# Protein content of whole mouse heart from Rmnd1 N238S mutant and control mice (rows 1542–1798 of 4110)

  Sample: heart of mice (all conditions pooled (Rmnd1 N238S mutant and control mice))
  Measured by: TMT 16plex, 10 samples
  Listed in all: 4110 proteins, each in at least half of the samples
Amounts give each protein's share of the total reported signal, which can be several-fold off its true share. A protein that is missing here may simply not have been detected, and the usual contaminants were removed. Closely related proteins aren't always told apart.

| symbol | description | abundance (%) |
| --- | --- | --- |
| Rangap1 | Ran GTPase-activating protein 1 | 0.012 |
| Tsn | Translin | 0.012 |
| Psme2 | Proteasome activator complex subunit 2 | 0.012 |
| Isca1 | Iron-sulfur cluster assembly 1 homolog, mitochondrial | 0.012 |
| Macroh2a2 | Core histone macro-H2A.2 | 0.012 |
| Sirt5 | NAD-dependent protein deacylase sirtuin-5, mitochondrial | 0.012 |
| Bag6 | Large proline-rich protein BAG6 | 0.012 |
| Samhd1 | Deoxynucleoside triphosphate triphosphohydrolase SAMHD1 | 0.012 |
| Txnrd2 | Thioredoxin reductase 2, mitochondrial | 0.012 |
| Dctn4 | Dynactin subunit 4 | 0.012 |
| Mrpl2 | Large ribosomal subunit protein uL2m | 0.012 |
| Micall1 | MICAL-like protein 1 | 0.012 |
| Psmb2 | Proteasome subunit beta type-2 | 0.012 |
| Ssbp1 | Single-stranded DNA-binding protein, mitochondrial | 0.012 |
| Dcps | m7GpppX diphosphatase | 0.012 |
| Rad23a | UV excision repair protein RAD23 homolog A | 0.012 |
| FAM120A | Constitutive coactivator of PPAR-gamma-like protein 1 | 0.012 |
| Lactb2 | Endoribonuclease LACTB2 | 0.012 |
| Nrbp1 | Nuclear receptor-binding protein | 0.012 |
| Twf2 | Twinfilin-2 | 0.012 |
| Tmx1 | Thioredoxin-related transmembrane protein 1 | 0.012 |
| Prkg1 | cGMP-dependent protein kinase 1 | 0.012 |
| Trim63 | E3 ubiquitin-protein ligase TRIM63 | 0.012 |
| Ace | Angiotensin-converting enzyme | 0.012 |
| Mtch1 | Mitochondrial carrier homolog 1 | 0.012 |
| Appl2 | DCC-interacting protein 13-beta | 0.012 |
| Ak4 | Adenylate kinase 4, mitochondrial | 0.012 |
| Eif4h | Eukaryotic translation initiation factor 4H | 0.012 |
| Rbbp4 | Histone-binding protein RBBP4 | 0.012 |
| Hcfc1 | Host cell factor 1 | 0.012 |
| Ccdc47 | PAT complex subunit CCDC47 | 0.012 |
| Acot2 | Acyl-coenzyme A thioesterase 2, mitochondrial | 0.012 |
| Nfu1 | NFU1 iron-sulfur cluster scaffold homolog, mitochondrial | 0.012 |
| Mtarc2 | Mitochondrial amidoxime reducing component 2 | 0.012 |
| Cmtr1 | Cap-specific mRNA (nucleoside-2'-O-)-methyltransferase 1 | 0.012 |
| Abcb10 | ATP-binding cassette sub-family B member 10, mitochondrial | 0.012 |
| Tmx3 | Protein disulfide-isomerase TMX3 | 0.012 |
| Atp5mf | ATP synthase F(0) complex subunit f, mitochondrial | 0.012 |
| Gphn | Gephyrin | 0.012 |
| Rab1b | Ras-related protein Rab-1B | 0.012 |
| Cavin4 | Caveolae-associated protein 4 | 0.012 |
| Mif | Macrophage migration inhibitory factor | 0.012 |
| Vps13a | Intermembrane lipid transfer protein VPS13A | 0.012 |
| Nars1 | Asparagine--tRNA ligase, cytoplasmic | 0.012 |
| Aarsd1 | Alanyl-tRNA editing protein Aarsd1 | 0.012 |
| Yars2 | Tyrosine--tRNA ligase, mitochondrial | 0.012 |
| Alpk3 | Alpha-protein kinase 3 | 0.012 |
| Polr2a | DNA-directed RNA polymerase II subunit RPB1 | 0.012 |
| Rab22a | Ras-related protein Rab-22A | 0.012 |
| Pgm2 | Phosphopentomutase | 0.012 |
| Ssb | Lupus La protein homolog | 0.012 |
| Tnni3k | Serine/threonine-protein kinase TNNI3K | 0.012 |
| Txn2 | Thioredoxin, mitochondrial | 0.012 |
| Gga1 | ADP-ribosylation factor-binding protein GGA1 | 0.012 |
| Cnot1 | CCR4-NOT transcription complex subunit 1 | 0.012 |
| Cops3 | COP9 signalosome complex subunit 3 | 0.012 |
| Fhl3 | Four and a half LIM domains protein 3 | 0.012 |
| Otud4 | OTU domain-containing protein 4 | 0.012 |
| Ap3b1 | AP-3 complex subunit beta-1 | 0.012 |
| Ptbp1 | Polypyrimidine tract-binding protein 1 | 0.012 |
| Yme1l1 | ATP-dependent zinc metalloprotease YME1L1 | 0.012 |
| Bgn | Biglycan | 0.012 |
| Hmgb2 | High mobility group protein B2 | 0.012 |
| Ndrg4 | Protein NDRG4 | 0.012 |
| Tsfm | Elongation factor Ts, mitochondrial | 0.012 |
| Picalm | Phosphatidylinositol-binding clathrin assembly protein | 0.012 |
| Stx12 | Syntaxin-12 | 0.012 |
| Dnajb11 | DnaJ homolog subfamily B member 11 | 0.012 |
| Oxsr1 | Serine/threonine-protein kinase OSR1 | 0.012 |
| Zpr1 | Zinc finger protein ZPR1 | 0.012 |
| Xrn2 | 5'-3' exoribonuclease 2 | 0.011 |
| Smug1 | Single-strand selective monofunctional uracil DNA glycosylase | 0.011 |
| Mcur1 | Mitochondrial calcium uniporter regulator 1 | 0.011 |
| Pcyox1 | Prenylcysteine oxidase 1 | 0.011 |
| Psmb1 | Proteasome subunit beta type-1 | 0.011 |
| Anks1a | Ankyrin repeat and SAM domain-containing protein 1A | 0.011 |
| Capn1 | Calpain-1 catalytic subunit | 0.011 |
| Npm1 | Nucleophosmin | 0.011 |
| Srpra | Signal recognition particle receptor subunit alpha | 0.011 |
| Abcd1 | ATP-binding cassette sub-family D member 1 | 0.011 |
| Msi2 | RNA-binding protein Musashi homolog 2 | 0.011 |
| Appl1 | DCC-interacting protein 13-alpha | 0.011 |
| Mylk | Myosin light chain kinase, smooth muscle | 0.011 |
| Bnip1 | Vesicle transport protein SEC20 | 0.011 |
| Fkbp15 | FK506-binding protein 15 | 0.011 |
| Tom1 | Target of Myb1 membrane trafficking protein | 0.011 |
| Mtfr1l | Mitochondrial fission regulator 1-like | 0.011 |
| Fxr2 | RNA-binding protein FXR2 | 0.011 |
| Nudt8 | Mitochondrial coenzyme A diphosphatase NUDT8 | 0.011 |
| Rbm14 | RNA-binding protein 14 | 0.011 |
| Echdc3 | Enoyl-CoA hydratase domain-containing protein 3, mitochondrial | 0.011 |
| Cope | Coatomer subunit epsilon | 0.011 |
| Map3k20 | Mitogen-activated protein kinase kinase kinase 20 | 0.011 |
| Slc25a42 | Mitochondrial coenzyme A transporter SLC25A42 | 0.011 |
| Gvin1 | Interferon-induced very large GTPase 1 | 0.011 |
| Clptm1 | Putative lipid scramblase CLPTM1 | 0.011 |
| Mrpl21 | Large ribosomal subunit protein bL21m | 0.011 |
| Mtif2 | Translation initiation factor IF-2, mitochondrial | 0.011 |
| Snf8 | Vacuolar-sorting protein SNF8 | 0.011 |
| Slc44a2 | Choline transporter-like protein 2 | 0.011 |
| Tango2 | Transport and Golgi organization 2 homolog | 0.011 |
| Snrpd2 | Small nuclear ribonucleoprotein Sm D2 | 0.011 |
| Cdv3 | Protein CDV3 | 0.011 |
| Guf1 | Translation factor Guf1, mitochondrial | 0.011 |
| Dnajc8 | DnaJ homolog subfamily C member 8 | 0.011 |
| Scamp1 | Secretory carrier-associated membrane protein 1 | 0.011 |
| Hras | GTPase HRas | 0.011 |
| Nhlrc2 | NHL repeat-containing protein 2 | 0.011 |
| Erp29 | Endoplasmic reticulum resident protein 29 | 0.011 |
| Rufy1 | RUN and FYVE domain-containing protein 1 | 0.011 |
| Ears2 | Nondiscriminating glutamyl-tRNA synthetase EARS2, mitochondrial | 0.011 |
| Ap3d1 | AP-3 complex subunit delta-1 | 0.011 |
| Ppp6r3 | Serine/threonine-protein phosphatase 6 regulatory subunit 3 | 0.011 |
| Acbd3 | Golgi resident protein GCP60 | 0.011 |
| Styxl2 | Serine/threonine/tyrosine-interacting-like protein 2 | 0.011 |
| Timm22 | Mitochondrial import inner membrane translocase subunit Tim22 | 0.011 |
| Rars2 | Probable arginine--tRNA ligase, mitochondrial | 0.011 |
| Tmx2 | Thioredoxin-related transmembrane protein 2 | 0.011 |
| Herc4 | Probable E3 ubiquitin-protein ligase HERC4 | 0.011 |
| Coro1a | Coronin-1A | 0.011 |
| Tnpo3 | Transportin-3 | 0.011 |
| Ccdc124 | Coiled-coil domain-containing protein 124 | 0.011 |
| Hars2 | Histidine--tRNA ligase, mitochondrial | 0.011 |
| Pdcl3 | Phosducin-like protein 3 | 0.011 |
| Vps26a | Vacuolar protein sorting-associated protein 26A | 0.011 |
| Mavs | Mitochondrial antiviral-signaling protein | 0.011 |
| Agps | Alkyldihydroxyacetonephosphate synthase, peroxisomal | 0.011 |
| Spart | Spartin | 0.011 |
| Bphl | Serine hydrolase BPHL | 0.011 |
| Capza1 | F-actin-capping protein subunit alpha-1 | 0.011 |
| Ppm1b | Protein phosphatase 1B | 0.011 |
| Trak1 | Trafficking kinesin-binding protein 1 | 0.011 |
| Septin8 | Septin-8 | 0.011 |
| Nfia | Nuclear factor 1 A-type | 0.011 |
| Slc25a24 | Mitochondrial adenyl nucleotide antiporter SLC25A24 | 0.011 |
| Dnajc3 | DnaJ homolog subfamily C member 3 | 0.011 |
| Map7d1 | MAP7 domain-containing protein 1 | 0.011 |
| Csnk1a1 | Casein kinase I isoform alpha | 0.011 |
| Acad11 | Acyl-CoA dehydrogenase family member 11 | 0.011 |
| Abhd16a | Phosphatidylserine lipase ABHD16A | 0.011 |
| Nap1l1 | Nucleosome assembly protein 1-like 1 | 0.011 |
| Esd | S-formylglutathione hydrolase | 0.011 |
| Tnpo1 | Transportin-1 | 0.011 |
| Xirp2 | Xin actin-binding repeat-containing protein 2 | 0.011 |
| Rab35 | Ras-related protein Rab-35 | 0.011 |
| Trim54 | Tripartite motif-containing protein 54 | 0.011 |
| Mrps25 | Small ribosomal subunit protein mS25 | 0.011 |
| Ftl1 | Ferritin light chain 1 | 0.011 |
| Vps36 | Vacuolar protein-sorting-associated protein 36 | 0.011 |
| Ubap2l | Ubiquitin-associated protein 2-like | 0.011 |
| Atp2b1 | Plasma membrane calcium-transporting ATPase 1 | 0.011 |
| Tomm34 | Mitochondrial import receptor subunit TOM34 | 0.011 |
| mt-Nd2 | NADH-ubiquinone oxidoreductase chain 2 | 0.011 |
| Prdx4 | Peroxiredoxin-4 | 0.011 |
| Zmpste24 | CAAX prenyl protease 1 homolog | 0.011 |
| Lmod3 | Leiomodin-3 | 0.011 |
| Sars2 | Serine--tRNA ligase, mitochondrial | 0.011 |
| Gorasp2 | Golgi reassembly-stacking protein 2 | 0.011 |
| Hrg | Histidine-rich glycoprotein | 0.011 |
| Nploc4 | Nuclear protein localization protein 4 homolog | 0.011 |
| Fkbp9 | Peptidyl-prolyl cis-trans isomerase FKBP9 | 0.011 |
| Mcat | Malonyl-CoA-acyl carrier protein transacylase, mitochondrial | 0.011 |
| Acly | ATP-citrate synthase | 0.011 |
| Mpst | 3-mercaptopyruvate sulfurtransferase | 0.011 |
| Fdxr | NADPH:adrenodoxin oxidoreductase, mitochondrial | 0.011 |
| Asrgl1 | Isoaspartyl peptidase/L-asparaginase | 0.011 |
| Vamp3 | Vesicle-associated membrane protein 3 | 0.011 |
| Cert1 | Ceramide transfer protein | 0.01 |
| Manf | Mesencephalic astrocyte-derived neurotrophic factor | 0.01 |
| Plekhm2 | Pleckstrin homology domain-containing family M member 2 | 0.01 |
| Rabgap1l | Rab GTPase-activating protein 1-like | 0.01 |
| Igbp1 | Immunoglobulin-binding protein 1 | 0.01 |
| Edc4 | Enhancer of mRNA-decapping protein 4 | 0.01 |
| Nutf2 | Nuclear transport factor 2 | 0.01 |
| Mrps11 | Small ribosomal subunit protein uS11m | 0.01 |
| Mrps2 | Small ribosomal subunit protein uS2m | 0.01 |
| Eif2a | Eukaryotic translation initiation factor 2A | 0.01 |
| Cyb5r1 | NADH-cytochrome b5 reductase 1 | 0.01 |
| Slc39a7 | Zinc transporter SLC39A7 | 0.01 |
| Skt | Sickle tail protein | 0.01 |
| Pam | Peptidyl-glycine alpha-amidating monooxygenase | 0.01 |
| Isoc1 | Isochorismatase domain-containing protein 1 | 0.01 |
| Rps26 | Small ribosomal subunit protein eS26 | 0.01 |
| Faf1 | FAS-associated factor 1 | 0.01 |
| Rps18 | Small ribosomal subunit protein uS13 | 0.01 |
| Sccpdh | Saccharopine dehydrogenase-like oxidoreductase | 0.01 |
| Mtus2 | Microtubule-associated tumor suppressor candidate 2 homolog | 0.01 |
| Esyt2 | Extended synaptotagmin-2 | 0.01 |
| Ttr | Transthyretin | 0.01 |
| Ppp3r1 | Calcineurin subunit B type 1 | 0.01 |
| Plin5 | Perilipin-5 | 0.01 |
| Nmnat3 | Nicotinamide/nicotinic acid mononucleotide adenylyltransferase 3 | 0.01 |
| Mtdh | Protein LYRIC | 0.01 |
| Itsn1 | Intersectin-1 | 0.01 |
| Gss | Glutathione synthetase | 0.01 |
| Gnpda1 | Glucosamine-6-phosphate deaminase 1 | 0.01 |
| Ogfr | Opioid growth factor receptor | 0.01 |
| Aqp1 | Aquaporin-1 | 0.01 |
| Fn3k | Fructosamine-3-kinase | 0.01 |
| Pcbd2 | Pterin-4-alpha-carbinolamine dehydratase 2 | 0.01 |
| Plrg1 | Pleiotropic regulator 1 | 0.01 |
| Fkbp1a | Peptidyl-prolyl cis-trans isomerase FKBP1A | 0.01 |
| Trim25 | E3 ubiquitin/ISG15 ligase TRIM25 | 0.01 |
| Afm | Afamin | 0.01 |
| Acp1 | Low molecular weight phosphotyrosine protein phosphatase | 0.01 |
| Hook3 | Protein Hook homolog 3 | 0.01 |
| C5 | Complement C5 | 0.01 |
| Sorbs3 | Vinexin | 0.01 |
| Hagh | Hydroxyacylglutathione hydrolase, mitochondrial | 0.01 |
| Hspbp1 | Hsp70-binding protein 1 | 0.01 |
| Cyth1/Cyth2 | Cytohesin-1 | 0.01 |
| Sparc | SPARC | 0.01 |
| Sar1b | Small COPII coat GTPase SAR1B | 0.01 |
| Pfn2 | Profilin-2 | 0.01 |
| Ddc | Aromatic-L-amino-acid decarboxylase | 0.01 |
| Itpa | Inosine triphosphate pyrophosphatase | 0.01 |
| Btf3 | Transcription factor BTF3 | 0.01 |
| Kif1c | Kinesin-like protein KIF1C | 0.01 |
| Sf1 | Splicing factor 1 | 0.01 |
| Scarb2 | Lysosome membrane protein 2 | 0.01 |
| Hyou1 | Hypoxia up-regulated protein 1 | 0.01 |
| Mlec | Malectin | 0.01 |
| Ntn1 | Netrin-1 | 0.01 |
| Pcyt1a | Choline-phosphate cytidylyltransferase A | 0.01 |
| Stat3 | Signal transducer and activator of transcription 3 | 0.01 |
| Mrpl32 | Large ribosomal subunit protein bL32m | 0.01 |
| Cpne1 | Copine-1 | 0.01 |
| Pcna | Proliferating cell nuclear antigen | 0.01 |
| Serping1 | Plasma protease C1 inhibitor | 0.01 |
| Timmdc1 | Complex I assembly factor TIMMDC1, mitochondrial | 0.0099 |
| Rpl35 | Large ribosomal subunit protein uL29 | 0.0099 |
| Tns2 | Tensin-2 | 0.0099 |
| Timm10 | Mitochondrial import inner membrane translocase subunit Tim10 | 0.0099 |
| Atxn2 | Ataxin-2 | 0.0099 |
| Akap9 | A-kinase anchor protein 9 | 0.0099 |
| Tecrl | Trans-2,3-enoyl-CoA reductase-like | 0.0099 |
| Coro1b | Coronin-1B | 0.0099 |
| Limd1 | LIM domain-containing protein 1 | 0.0099 |
| Aimp2 | Aminoacyl tRNA synthase complex-interacting multifunctional protein 2 | 0.0099 |
| Trappc10 | Trafficking protein particle complex subunit 10 | 0.0099 |
| Sgcg | Gamma-sarcoglycan | 0.0099 |
| Atpaf1 | ATP synthase mitochondrial F1 complex assembly factor 1 | 0.0099 |
| Sh3gl1 | Endophilin-A2 | 0.0099 |
| G3bp1 | Ras GTPase-activating protein-binding protein 1 | 0.0099 |
| Arhgap1 | Rho GTPase-activating protein 1 | 0.0099 |
| Pycard | Apoptosis-associated speck-like protein containing a CARD | 0.0099 |
| H2bu2/H2bc26 | H2B.U histone 2 | 0.0099 |
| Acss2 | Acetyl-coenzyme A synthetase, cytoplasmic | 0.0098 |
| Pisd | Phosphatidylserine decarboxylase proenzyme, mitochondrial | 0.0098 |
| Ctnnal1 | Alpha-catulin | 0.0098 |
| Rras | Ras-related protein R-Ras | 0.0098 |
| Mrps10 | Small ribosomal subunit protein uS10m | 0.0098 |
| Ambp | Protein AMBP | 0.0098 |
| Cd300lg | CMRF35-like molecule 9 | 0.0098 |
| Bcas2 | Pre-mRNA-splicing factor SPF27 | 0.0098 |
| Cds2 | Phosphatidate cytidylyltransferase 2 | 0.0098 |
| Ppp1r14c | Protein phosphatase 1 regulatory subunit 14C | 0.0098 |